Title: Equus caballus SMYD2, SET and MYND domain containing 2

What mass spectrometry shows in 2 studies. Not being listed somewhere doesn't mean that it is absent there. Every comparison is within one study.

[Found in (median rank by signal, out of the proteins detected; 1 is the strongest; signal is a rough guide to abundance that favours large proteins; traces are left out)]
* left ventricle; rank 1500 of 3600 (2 studies, 1200 to 1700)
* right ventricle; rank 2100 of 4600 (1 study)
* left atrium; rank 2300 of 4500 (1 study)
* right atrium; rank 2900 of 4800 (1 study)